Title: Proteome of wild-type Saccharomyces cerevisiae grown on glucose [1-512 of 4100]

Whole-cell lysates of haploid wild-type baker's yeast were digested and measured by label-free data-independent acquisition mass spectrometry. The cells were harvested in logarithmic growth in synthetic complete medium with glucose, where yeast grows mainly by fermentation. This strain served as the reference for a study of the mitochondrial phosphatidic acid transfer protein Ups1.

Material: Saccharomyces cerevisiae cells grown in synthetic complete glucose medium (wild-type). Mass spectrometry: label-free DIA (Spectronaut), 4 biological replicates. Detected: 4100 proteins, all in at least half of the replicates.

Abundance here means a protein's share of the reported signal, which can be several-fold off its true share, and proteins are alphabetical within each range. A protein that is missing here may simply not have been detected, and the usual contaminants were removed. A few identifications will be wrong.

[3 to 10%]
Gene name	Name
TDH1	Glyceraldehyde-3-phosphate dehydrogenase 1
TDH3	Glyceraldehyde-3-phosphate dehydrogenase 3
TEF1	Elongation factor 1-alpha

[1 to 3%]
Symbol	Protein
ADH1	Alcohol dehydrogenase 1
CDC19	Pyruvate kinase 1
ENO2	Enolase 2
FBA1	Fructose-bisphosphate aldolase
GPM1	Phosphoglycerate mutase 1
PDC1	Pyruvate decarboxylase isozyme 1
PGK1	Phosphoglycerate kinase
SSA2	Heat shock protein SSA2

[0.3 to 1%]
Gene	Description
AHP1	Peroxiredoxin AHP1
ALD6	Magnesium-activated aldehyde dehydrogenase, cytosolic
EFB1	Elongation factor 1-beta
EFT1	Elongation factor 2
HSP82	ATP-dependent molecular chaperone HSP82
HTZ1	Histone H2A.Z
ILV5	Ketol-acid reductoisomerase, mitochondrial
PMA1	Plasma membrane ATPase 1
RPL11A/RPL11B	Large ribosomal subunit protein uL5A
RPL12A/RPL12B	Large ribosomal subunit protein uL11A
RPL13B	Large ribosomal subunit protein eL13B
RPL16B	Large ribosomal subunit protein uL13B
RPL17A	Large ribosomal subunit protein uL22A
RPL19A/RPL19B	Large ribosomal subunit protein eL19A
RPL20A/RPL20B	Large ribosomal subunit protein eL20A
RPL26B	Large ribosomal subunit protein uL24B
RPL28	Large ribosomal subunit protein uL15
RPL35A/RPL35B	Large ribosomal subunit protein uL29A
RPL36B	Large ribosomal subunit protein eL36B
RPL40A/RPL40B	Ubiquitin-ribosomal protein eL40A fusion protein
RPL4A	Large ribosomal subunit protein uL4A
RPL4B	Large ribosomal subunit protein uL4B
RPL5	Large ribosomal subunit protein uL18
RPL6B	Large ribosomal subunit protein eL6B
RPL7A	Large ribosomal subunit protein uL30A
RPL8A	Large ribosomal subunit protein eL8A
RPP0	Large ribosomal subunit protein uL10
RPP2A	Large ribosomal subunit protein P2A
RPP2B	Large ribosomal subunit protein P2B
RPS10B/RPS10A	Small ribosomal subunit protein eS10B
RPS11A/RPS11B	Small ribosomal subunit protein uS17A
RPS12	Small ribosomal subunit protein eS12
RPS14A	Small ribosomal subunit protein uS11A
RPS16A/RPS16B	Small ribosomal subunit protein uS9A
RPS17A/RPS17B	Small ribosomal subunit protein eS17A
RPS18A/RPS18B	Small ribosomal subunit protein uS13A
RPS19A/RPS19B	Small ribosomal subunit protein eS19A
RPS1A	Small ribosomal subunit protein eS1A
RPS2	Small ribosomal subunit protein uS5
RPS20	Small ribosomal subunit protein uS10
RPS27A/RPS27B	Small ribosomal subunit protein eS27A
RPS28A	Small ribosomal subunit protein eS28A
RPS3	Small ribosomal subunit protein uS3
RPS4A/RPS4B	Small ribosomal subunit protein eS4A
RPS5	Small ribosomal subunit protein uS7
RPS7A	Small ribosomal subunit protein eS7A
RPS8A/RPS8B	Small ribosomal subunit protein eS8A
RPS9A	Small ribosomal subunit protein uS4A
SAH1	Adenosylhomocysteinase
SSB1	Ribosome-associated molecular chaperone SSB1
TIF1	ATP-dependent RNA helicase eIF4A
TPI1	Triosephosphate isomerase
TSA1	Peroxiredoxin TSA1
UTP9	U3 small nucleolar RNA-associated protein 9
YEF3	Elongation factor 3A

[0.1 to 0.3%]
Gene	Protein
ACT1	Actin
ADK1	Adenylate kinase
ASC1	Small ribosomal subunit protein RACK1
BGL2	Glucan 1,3-beta-glucosidase
BMH1	Protein BMH1
CDS1	Phosphatidate cytidylyltransferase
CPR1	Peptidyl-prolyl cis-trans isomerase
CYS3	Cystathionine gamma-lyase
ECM33	Cell wall protein ECM33
EGD2	Nascent polypeptide-associated complex subunit alpha
ENO1	Enolase 1
ERG10	Acetyl-CoA acetyltransferase
FAS1	Fatty acid synthase subunit beta
FAS2	Fatty acid synthase subunit alpha
GND1	6-phosphogluconate dehydrogenase, decarboxylating 1
GPP1	Glycerol-1-phosphate phosphohydrolase 1
GRS1	Glycine--tRNA ligase 1, mitochondrial
GSP1	GTP-binding nuclear protein GSP1/CNR1
HHF1	Histone H4
HSC82	ATP-dependent molecular chaperone HSC82
HSP60	Heat shock protein 60, mitochondrial
HTB2	Histone H2B.2
HXK2	Hexokinase-2
HYP2	Eukaryotic translation initiation factor 5A-1
IMD3	Inosine-5'-monophosphate dehydrogenase 3
IPP1	Inorganic pyrophosphatase
KIN3	Serine/threonine-protein kinase KIN3
KNS1	Dual specificity protein kinase KNS1
KRS1	Lysine--tRNA ligase, cytoplasmic
LSP1	Sphingolipid long chain base-responsive protein LSP1
MBF1	Multiprotein-bridging factor 1
MDM32	Mitochondrial distribution and morphology protein 32
MET6	5-methyltetrahydropteroyltriglutamate--homocysteine methyltransferase
NOP1	rRNA 2'-O-methyltransferase fibrillarin
PAB1	Polyadenylate-binding protein, cytoplasmic and nuclear
PET9	ADP,ATP carrier protein 2
PFK1	ATP-dependent 6-phosphofructokinase subunit alpha
PFK2	ATP-dependent 6-phosphofructokinase subunit beta
PGI1	Glucose-6-phosphate isomerase
PIL1	Sphingolipid long chain base-responsive protein PIL1
POR1	Non-selective voltage-gated ion channel 1
PSA1	Mannose-1-phosphate guanyltransferase
PUF3	mRNA-binding protein PUF3
PYK2	Pyruvate kinase 2
RPL10	Large ribosomal subunit protein uL16
RPL14A	Large ribosomal subunit protein eL14A
RPL15A	Large ribosomal subunit protein eL15A
RPL16A	Large ribosomal subunit protein uL13A
RPL17B	Large ribosomal subunit protein uL22B
RPL18A/RPL18B	Large ribosomal subunit protein eL18A
RPL1A/RPL1B	Large ribosomal subunit protein uL1A
RPL21B	Large ribosomal subunit protein eL21B
RPL22A	Large ribosomal subunit protein eL22A
RPL23A/RPL23B	Large ribosomal subunit protein uL14A
RPL24A	Large ribosomal subunit protein eL24A
RPL25	Large ribosomal subunit protein uL23
RPL27A/RPL27B	Large ribosomal subunit protein eL27A
RPL2A/RPL2B	Large ribosomal subunit protein uL2A
RPL3	Large ribosomal subunit protein uL3
RPL31A	Large ribosomal subunit protein eL31A
RPL31B	Large ribosomal subunit protein eL31B
RPL32	Large ribosomal subunit protein eL32
RPL33A	Large ribosomal subunit protein eL33A
RPL34B/RPL34A	Large ribosomal subunit protein eL34B
RPL6A	Large ribosomal subunit protein eL6A
RPL7B	Large ribosomal subunit protein uL30B
RPL8B	Large ribosomal subunit protein eL8B
RPL9A	Large ribosomal subunit protein uL6A
RPP1A	Large ribosomal subunit protein P1A
RPP1B	Large ribosomal subunit protein P1B
RPS0A	Small ribosomal subunit protein uS2A
RPS0B	Small ribosomal subunit protein uS2B
RPS13	Small ribosomal subunit protein uS15
RPS15	Small ribosomal subunit protein uS19
RPS21A/RPS21B	Small ribosomal subunit protein eS21A
RPS22A/RPS22B	Small ribosomal subunit protein uS8A
RPS23A/RPS23B	Small ribosomal subunit protein uS12A
RPS24A/RPS24B	Small ribosomal subunit protein eS24A
RPS25B/RPS25A	Small ribosomal subunit protein eS25B
RPS26A	Small ribosomal subunit protein eS26A
RPS29A	Small ribosomal subunit protein uS14A
RPS29B	Small ribosomal subunit protein uS14B
RPS31	Ubiquitin-ribosomal protein eS31 fusion protein
RPS6A/RPS6B	Small ribosomal subunit protein eS6A
SAM1	S-adenosylmethionine synthase 1
SMC5	Structural maintenance of chromosomes protein 5
SOD1	Superoxide dismutase [Cu-Zn]
SSA1	Heat shock protein SSA1
SSA3	Heat shock protein SSA3
SSC1	Import motor subunit, mitochondrial
SSE1	Heat shock protein homolog SSE1
SSS1	Protein transport protein SSS1
SSZ1	Ribosome-associated complex subunit SSZ1
STM1	Suppressor protein STM1
TAL1	Transaldolase
TDH2	Glyceraldehyde-3-phosphate dehydrogenase 2
TEF4	Elongation factor 1-gamma 2
TKL1	Transketolase 1
TMA19	Translationally-controlled tumor protein homolog
TSL1	Trehalose synthase complex regulatory subunit TSL1
TY1B-ML2	Transposon Ty1-ML2 Gag-Pol polyprotein
VMA1	V-type proton ATPase catalytic subunit A
VMA2	V-type proton ATPase subunit B
YMR187C	Uncharacterized protein YMR187C
ZEO1	Protein ZEO1

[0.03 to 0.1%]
Gene name	Name
AAT2	Aspartate aminotransferase, cytoplasmic
ABP1	Actin-binding protein
ACC1	Acetyl-CoA carboxylase
ACO1	Aconitate hydratase, mitochondrial
ACS2	Acetyl-coenzyme A synthetase 2
ADE3	C-1-tetrahydrofolate synthase, cytoplasmic
ADE6	Phosphoribosylformylglycinamidine synthase
ADH3	Alcohol dehydrogenase 3, mitochondrial
ADO1	Adenosine kinase
ALA1	Alanine--tRNA ligase, mitochondrial
ALG2	Alpha-1,3/1,6-mannosyltransferase ALG2
APA1	Protein APA1
APE2	Aminopeptidase 2, mitochondrial
APE3	Aminopeptidase Y
APT1	Adenine phosphoribosyltransferase 1
ARB1	ABC transporter ATP-binding protein ARB1
ARC1	tRNA-aminoacylation cofactor ARC1
ARF1	ADP-ribosylation factor 1
ARO2	Chorismate synthase ARO2
ARO8	Aromatic/aminoadipate aminotransferase 1
ASN2	Asparagine synthetase [glutamine-hydrolyzing] 2
ATP1	ATP synthase subunit alpha, mitochondrial
ATP2	ATP synthase subunit beta, mitochondrial
BAT1	Branched-chain-amino-acid aminotransferase, mitochondrial
BFR1	Nuclear segregation protein BFR1
BMH2	Protein BMH2
CAM1	Elongation factor 1-gamma 1
CBF5	H/ACA ribonucleoprotein complex subunit CBF5
CCT3	T-complex protein 1 subunit gamma
CCT8	T-complex protein 1 subunit theta
CDC33	Eukaryotic translation initiation factor 4E
CDC48	Cell division control protein 48
CDC60	Leucine--tRNA ligase, cytoplasmic
CHC1	Clathrin heavy chain
CMD1	Calmodulin
COF1	Cofilin
COP1	Coatomer subunit alpha
CPR6	Peptidyl-prolyl cis-trans isomerase CPR6
CRP1	Cruciform DNA-recognizing protein 1
CWP1	Cell wall protein CWP1
CYS4	Cystathionine beta-synthase
DED1	ATP-dependent RNA helicase DED1
DED81	Asparagine--tRNA ligase, cytoplasmic
DHH1	ATP-dependent RNA helicase DHH1
DLD3	D-2-hydroxyglutarate--pyruvate transhydrogenase DLD3
DPM1	Dolichol-phosphate mannosyltransferase
DPS1	Aspartate--tRNA ligase, cytoplasmic
DUG1	Cys-Gly metallodipeptidase DUG1
DYS1	Deoxyhypusine synthase
EFM4	Protein-lysine N-methyltransferase EFM4
EGD1	Nascent polypeptide-associated complex subunit beta-1
ERG13	Hydroxymethylglutaryl-CoA synthase
ERG20	Farnesyl pyrophosphate synthase
ERG6	Sterol 24-C-methyltransferase ERG6
FIN1	Filament protein FIN1
FKS1	1,3-beta-glucan synthase component FKS1
FPR1	FK506-binding protein 1
FRS1	Phenylalanine--tRNA ligase beta subunit
FRS2	Phenylalanine--tRNA ligase alpha subunit
FUN12	Eukaryotic translation initiation factor 5B
FUR1	Uracil phosphoribosyltransferase
GAS1	1,3-beta-glucanosyltransferase GAS1
GCD11	Eukaryotic translation initiation factor 2 subunit gamma
GDH1	NADP-specific glutamate dehydrogenase 1
GET3	ATPase GET3
GLK1	Glucokinase-1
GLN1	Glutamine synthetase
GLY1	Low specificity L-threonine aldolase
GND2	6-phosphogluconate dehydrogenase, decarboxylating 2
GPD1	Glycerol-3-phosphate dehydrogenase [NAD(+)] 1
GPP2	Glycerol-1-phosphate phosphohydrolase 2
GUA1	GMP synthase [glutamine-hydrolyzing]
GUK1	Guanylate kinase
GUS1	Glutamate--tRNA ligase, cytoplasmic
GVP36	Protein GVP36
HCR1	Eukaryotic translation initiation factor 3 subunit J
HHT1	Histone H3
HIS4	Histidine biosynthesis trifunctional protein
HOM2	Aspartate-semialdehyde dehydrogenase
HOM6	Homoserine dehydrogenase
HRI1	Protein HRI1
HSP10	10 kDa heat shock protein, mitochondrial
HSP104	Heat shock protein 104
HSP12	12 kDa heat shock protein
HXK1	Hexokinase-1
IDH1	Isocitrate dehydrogenase [NAD] subunit 1, mitochondrial
IDP1	Isocitrate dehydrogenase [NADP], mitochondrial
ILS1	Isoleucine--tRNA ligase, cytoplasmic
ILV1	Threonine dehydratase, mitochondrial
ILV3	Dihydroxy-acid dehydratase, mitochondrial
KAP123	Importin subunit beta-4
KAR2	Endoplasmic reticulum chaperone BiP
LAT1	Dihydrolipoyllysine-residue acetyltransferase component of pyruvate dehydrogenase complex, mitochondrial
LEU1	3-isopropylmalate dehydratase
LHP1	La protein homolog
LPD1	Dihydrolipoyl dehydrogenase, mitochondrial
LST4	Protein LST4
LTV1	Protein LTV1
LYS21	Homocitrate synthase, mitochondrial
MAP1	Methionine aminopeptidase 1
MES1	Methionine--tRNA ligase, cytoplasmic
MMF1	Protein MMF1, mitochondrial
MMR1	Mitochondrial MYO2 receptor-related protein 1
MPT5	Suppressor protein MPT5
MRH1	Protein MRH1
MRPL16	Large ribosomal subunit protein uL16m
MVD1	Diphosphomevalonate decarboxylase
NEW1	[NU+] prion formation protein 1
NIP1	Eukaryotic translation initiation factor 3 subunit C
NOG2	Nucleolar GTP-binding protein 2
NOP56	Nucleolar protein 56
NOP58	Nucleolar protein 58
NPL3	Serine/arginine (SR)-type shuttling mRNA binding protein NPL3
NSR1	Nuclear localization sequence-binding protein
OLA1	Obg-like ATPase 1
OYE2	NADPH dehydrogenase 2
PDA1	Pyruvate dehydrogenase E1 component subunit alpha, mitochondrial
PDB1	Pyruvate dehydrogenase E1 component subunit beta, mitochondrial
PDI1	Protein disulfide-isomerase
PDR5	Pleiotropic ABC efflux transporter of multiple drugs
PEP4	Saccharopepsin
PEX25	Peroxisomal membrane protein PEX25
PEX29	Peroxisomal membrane protein PEX29
PHO88	SRP-independent targeting protein 3
PIR1	Cell wall mannoprotein PIR1
PMI40	Mannose-6-phosphate isomerase
PRO3	Pyrroline-5-carboxylate reductase
PRT1	Eukaryotic translation initiation factor 3 subunit B
PSK1	Serine/threonine-protein kinase PSK1
PYC1	Pyruvate carboxylase 1
PYP1	Polyol phosphate phosphatase PYP1
RHO1	GTP-binding protein RHO1
RNR2	Ribonucleoside-diphosphate reductase small chain 1
RNR4	Ribonucleoside-diphosphate reductase small chain 2
RPG1	Eukaryotic translation initiation factor 3 subunit A
RPL24B	Large ribosomal subunit protein eL24B
RPL30	Large ribosomal subunit protein eL30
RPL33B	Large ribosomal subunit protein eL33B
RPL37A	Large ribosomal subunit protein eL37A
RPL42A/RPL42B	Large ribosomal subunit protein eL42A
RPL43A/RPL43B	Large ribosomal subunit protein eL43A
RPS1B	Small ribosomal subunit protein eS1B
RPS30A/RPS30B	Small ribosomal subunit protein eS30A
RPS7B	Small ribosomal subunit protein eS7B
RPS9B	Small ribosomal subunit protein uS4B
RSA1	Ribosome assembly 1 protein
RTN1	Reticulon-like protein 1
SAC6	Fimbrin
SAM2	S-adenosylmethionine synthase 2
SAR1	Small COPII coat GTPase SAR1
SBP1	Single-stranded nucleic acid-binding protein
SCP160	Protein SCP160
SCS2	Vesicle-associated membrane protein-associated protein SCS2
SEC14	SEC14 cytosolic factor
SEC23	Protein transport protein SEC23
SEC26	Coatomer subunit beta
SEC31	Protein transport protein SEC31
SEC4	Ras-related protein SEC4
SEC53	Phosphomannomutase
SES1	Serine--tRNA ligase, cytoplasmic
SGT2	Small glutamine-rich tetratricopeptide repeat-containing protein 2
SHM1	Serine hydroxymethyltransferase, mitochondrial
SHM2	Serine hydroxymethyltransferase, cytosolic
SIS1	Protein SIS1
SMT3	Ubiquitin-like protein SMT3
STI1	Heat shock protein STI1
SUB2	ATP-dependent RNA helicase SUB2
SUI1	Eukaryotic translation initiation factor eIF-1
SUI2	Eukaryotic translation initiation factor 2 subunit alpha
THR1	Homoserine kinase
THR4	Threonine synthase
THS1	Threonine--tRNA ligase, cytoplasmic
TIF11	Eukaryotic translation initiation factor 1A
TIF3	Eukaryotic translation initiation factor 4B
TIF34	Eukaryotic translation initiation factor 3 subunit I
TIF35	Eukaryotic translation initiation factor 3 subunit G
TIF5	Eukaryotic translation initiation factor 5
TOM5	Mitochondrial import receptor subunit TOM5
TPM1	Tropomyosin-1
TPS1	Alpha,alpha-trehalose-phosphate synthase [UDP-forming] 56 kDa subunit
TRP5	Tryptophan synthase
TRR1	Thioredoxin reductase 1
TRX1	Thioredoxin-1
TRX2	Thioredoxin-2
TUB1	Tubulin alpha-1 chain
TUB2	Tubulin beta chain
TYS1	Tyrosine--tRNA ligase, cytoplasmic
UBA1	Ubiquitin-activating enzyme E1 1
UBC4	Ubiquitin-conjugating enzyme E2 4
UGP1	UTP--glucose-1-phosphate uridylyltransferase
URA1	Dihydroorotate dehydrogenase (fumarate)
URA2	Multifunctional protein URA2
URA5	Orotate phosphoribosyltransferase 1
VAS1	Valine--tRNA ligase, mitochondrial
VMA10	V-type proton ATPase subunit G
VMA13	V-type proton ATPase subunit H
VMA4	V-type proton ATPase subunit E
VMA5	V-type proton ATPase subunit C
VMA6	V-type proton ATPase subunit d
VPS1	Vacuolar protein sorting-associated protein 1
VTI1	t-SNARE VTI1
XRN1	5'-3' exoribonuclease 1
YDJ1	Mitochondrial protein import protein MAS5
YDR341C	Arginine--tRNA ligase, cytoplasmic
YHB1	Flavohemoprotein
YHR020W	Putative proline--tRNA ligase YHR020W
YIP5	Protein YIP5
YMR226C	NADP-dependent 3-hydroxy acid dehydrogenase
YNL134C	Uncharacterized protein YNL134C
YOP1	Protein YOP1
YRA1	RNA annealing protein YRA1
YRO2	Protein YRO2
ZUO1	Zuotin

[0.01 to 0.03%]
Gene	Name
ABF2	ARS-binding factor 2, mitochondrial
ACB1	Acyl-CoA-binding protein
ACS1	Acetyl-coenzyme A synthetase 1
ADE1	Phosphoribosylaminoimidazole-succinocarboxamide synthase
ADE12	Adenylosuccinate synthetase
ADE13	Adenylosuccinate lyase
ADE16	Bifunctional purine biosynthesis protein ADE16
ADE57	Bifunctional purine biosynthetic protein ADE5,7
AHA1	Hsp90 co-chaperone AHA1
AIP1	Actin-interacting protein 1
ARA1	D-arabinose dehydrogenase [NAD(P)+] heavy chain
ARG1	Argininosuccinate synthase
ARG4	Argininosuccinate lyase
ARI1	NADPH-dependent aldehyde reductase ARI1
ARO3	Phospho-2-dehydro-3-deoxyheptonate aldolase, phenylalanine-inhibited
ARO4	Phospho-2-dehydro-3-deoxyheptonate aldolase, tyrosine-inhibited
ARP2	Actin-related protein 2
ARP3	Actin-related protein 3
ARX1	Probable metalloprotease ARX1
CCT4	T-complex protein 1 subunit delta
CCT6	T-complex protein 1 subunit zeta
CCT7	T-complex protein 1 subunit eta
CDC15	Cell division control protein 15
CIS3	Cell wall mannoprotein CIS3
CLU1	Clustered mitochondria protein 1
COX6	Cytochrome c oxidase subunit 6, mitochondrial
CPR3	Peptidyl-prolyl cis-trans isomerase C, mitochondrial
CPS1	Carboxypeptidase S
DBP2	ATP-dependent RNA helicase DBP2
DBP5	ATP-dependent RNA helicase DBP5
DPH5	Diphthine methyl ester synthase
EDE1	EH domain-containing and endocytosis protein 1
FAA1	Long-chain-fatty-acid--CoA ligase 1
FAA4	Long-chain-fatty-acid--CoA ligase 4
FPR3	Peptidyl-prolyl cis-trans isomerase
FUM1	Fumarate hydratase, mitochondrial
GAS3	Probable 1,3-beta-glucanosyltransferase GAS3
GAS5	1,3-beta-glucanosyltransferase GAS5
GCN1	eIF-2-alpha kinase activator GCN1
GFA1	Glutamine--fructose-6-phosphate aminotransferase [isomerizing]
GLN4	Glutamine--tRNA ligase
GRE3	NADPH-dependent aldose reductase GRE3
HIS1	ATP phosphoribosyltransferase
HMO1	High mobility group protein 1
HNT1	Adenosine 5'-monophosphoramidase HNT1
HTS1	Histidine--tRNA ligase, mitochondrial
HXT3	Low-affinity glucose transporter HXT3
IDH2	Isocitrate dehydrogenase [NAD] subunit 2, mitochondrial
KES1	Oxysterol-binding protein homolog 4
LYS12	Homoisocitrate dehydrogenase, mitochondrial
MCR1	NADH-cytochrome b5 reductase 2
MGE1	GrpE protein homolog, mitochondrial
MIR1	Mitochondrial phosphate carrier protein
MLC1	Myosin light chain 1
MRT4	Ribosome assembly factor MRT4
NAP1	Nucleosome assembly protein
NCP1	NADPH--cytochrome P450 reductase
NHP6A	Non-histone chromosomal protein 6A
PAA1	Polyamine N-acetyltransferase 1
PDX3	Pyridoxamine 5'-phosphate oxidase
PFY1	Profilin
PGM1	Phosphoglucomutase 1
PGM2	Phosphoglucomutase 2
PHO2	Regulatory protein PHO2
PMA2	Plasma membrane ATPase 2
PMT2	Dolichyl-phosphate-mannose--protein mannosyltransferase 2
PNC1	Nicotinamidase
PRE5	Proteasome subunit alpha type-6
PRE9	Proteasome subunit alpha type-3
PRI1	DNA primase small subunit
PST2	Protoplast secreted protein 2
PUB1	Nuclear and cytoplasmic polyadenylated RNA-binding protein PUB1
QCR2	Cytochrome b-c1 complex subunit 2, mitochondrial
RDL1	Thiosulfate:glutathione sulfurtransferase
RET2	Coatomer subunit delta
RLI1	Translation initiation factor RLI1
RNA1	Ran GTPase-activating protein 1
RNR1	Ribonucleoside-diphosphate reductase large chain 1
RPA190	DNA-directed RNA polymerase I subunit RPA190
RPB2	DNA-directed RNA polymerase II subunit RPB2
RPL14B	Large ribosomal subunit protein eL14B
RPL37B	Large ribosomal subunit protein eL37B
RPN1	26S proteasome regulatory subunit RPN1
RPN2	26S proteasome regulatory subunit RPN2
RPN8	26S proteasome regulatory subunit RPN8
RPT1	26S proteasome regulatory subunit 7 homolog
RPT2	26S proteasome regulatory subunit 4 homolog
RRP5	rRNA biogenesis protein RRP5
RVS167	Reduced viability upon starvation protein 167
SBA1	Co-chaperone protein SBA1
SCL1	Proteasome subunit alpha type-1
SCW4	Probable family 17 glucosidase SCW4
SEC13	Protein transport protein SEC13
SEC21	Coatomer subunit gamma
SEC27	Coatomer subunit beta'
SEC61	Protein transport protein SEC61
SNU13	13 kDa ribonucleoprotein-associated protein
SPE3	Spermidine synthase SPE3
SRV2	Adenylyl cyclase-associated protein
SSO2	Protein SSO2
SUI3	Eukaryotic translation initiation factor 2 subunit beta
SUP45	Eukaryotic peptide chain release factor subunit 1
SVF1	Ceramide-binding protein SVF1
SWI6	Regulatory protein SWI6
TIF4631	Eukaryotic initiation factor 4F subunit p150
TIF6	Eukaryotic translation initiation factor 6
TMA20	Translation machinery-associated protein 20
TOM40	Mitochondrial import receptor subunit TOM40
TOM70	Mitochondrial import receptor subunit TOM70
TRA1	SAGA complex/NuA4 acetyltransferase complex subunit TRA1
TRP2	Anthranilate synthase component 1
UBA2	Ubiquitin-activating enzyme E1-like
URA4	Dihydroorotase
URA7	CTP synthase 1
VMA8	V-type proton ATPase subunit D
VPH1	V-type proton ATPase subunit a, vacuolar isoform
WBP1	Dolichyl-diphosphooligosaccharide--protein glycosyltransferase subunit WBP1
WRS1	Tryptophan--tRNA ligase, cytoplasmic
WTM1	Transcriptional modulator WTM1
WWM1	WW domain-containing protein WWM1
YCP4	Flavoprotein-like protein YCP4
YDL124W	NADPH-dependent alpha-keto amide reductase
YGP1	Protein YGP1
YMR099C	Glucose-6-phosphate 1-epimerase
YMR315W	Uncharacterized protein YMR315W
YNL247W	Cysteine--tRNA ligase
YPL225W	Protein PBDC1 homolog
YPT31	GTP-binding protein YPT31/YPT8

Glycolytic enzymes lead the list: two glyceraldehyde-3-phosphate dehydrogenase isoforms (TDH1, TDH3), phosphoglycerate kinase, pyruvate kinase, enolase and the fermentative enzymes PDC1 and ADH1. Translation elongation factors, Hsp70 chaperones and many cytosolic ribosomal proteins follow, as expected for fast-growing fermenting cells.